## Danio rerio pcnp PEST proteolytic signal-containing nuclear protein [A0A2R8QL91]

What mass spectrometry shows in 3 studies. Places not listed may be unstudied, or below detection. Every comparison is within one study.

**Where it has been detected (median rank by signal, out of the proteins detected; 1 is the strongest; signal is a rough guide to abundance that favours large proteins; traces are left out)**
• liver; #2700 of 5200 (1 study)
• atrium; #3500 of 5300 (1 study)

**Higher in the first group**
• zebrafish PAC2 embryonic cell line cultured cells | day 28 (late stationary phase) vs day 4 (early exponential phase) | 2.1× (n=3)